== MGAL_10B061494 (NADH-ubiquinone oxidoreductase 75 kDa subunit, mitochondrial), Mytilus galloprovincialis ==

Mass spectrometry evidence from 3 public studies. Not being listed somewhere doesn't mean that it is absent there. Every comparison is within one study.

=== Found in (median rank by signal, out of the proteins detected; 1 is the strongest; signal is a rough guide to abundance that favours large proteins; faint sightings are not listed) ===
oocytes	#50 of 2700 (1 study)
gill	#240 of 3600 (1 study)
hemocytes	#340 of 1100 (1 study)